== lima1.L – LIM domain and actin binding 1 L homeolog in Xenopus laevis ==

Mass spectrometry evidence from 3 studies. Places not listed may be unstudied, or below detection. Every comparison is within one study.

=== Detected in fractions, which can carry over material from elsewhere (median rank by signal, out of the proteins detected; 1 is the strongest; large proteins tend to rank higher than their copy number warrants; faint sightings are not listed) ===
egg extract, chromatin	rank 140 of 460 (1 study)
egg extract, sucrose gradient fraction	rank 340 of 2000 (1 study)

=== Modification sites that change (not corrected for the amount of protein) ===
S104 phosphorylation (Q5XH65): Gwl depletion vs control antibody, at germinal vesicle breakdown [progesterone-matured Xenopus laevis oocytes injected with HA-TRIM21 mRNA]: 16x lower (n=5)
S104 phosphorylation (Q5XH65): Gwl depletion vs control antibody, 4 h after germinal vesicle breakdown [progesterone-matured Xenopus laevis oocytes injected with HA-TRIM21 mRNA]: 7.9x lower (n=5)
S594 phosphorylation (Q5XH65): Gwl depletion vs control antibody, 4 h after germinal vesicle breakdown [progesterone-matured Xenopus laevis oocytes injected with HA-TRIM21 mRNA]: quantified only in control GVBD+4h (n=5)